**Papln, Papilin, proteoglycan-like sulfated glycoprotein, Rattus norvegicus [D3ZD40]**

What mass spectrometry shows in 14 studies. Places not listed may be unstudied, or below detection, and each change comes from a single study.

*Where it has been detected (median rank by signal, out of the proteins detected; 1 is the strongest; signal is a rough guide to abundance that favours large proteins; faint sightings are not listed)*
• glomerulus [no. 2200 of 6200 (1 study)]
• heart [no. 2300 of 4500 (6 studies, 1200 to 2800)]
• heart left ventricle [no. 2300 of 3900 (1 study)]
• kidney [no. 3400 of 7300 (3 studies, 2900 to 4500)]
• neurointermediate lobe of pituitary [no. 3400 of 7300 (2 studies, 2600 to 4300)]
• right atrium [no. 3500 of 5700 (1 study)]
• right ventricle [no. 3400 of 5300 (1 study)]

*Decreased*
• 24 h after oleic acid vs before treatment, in lung tissue of rats: 2.1x (n=3)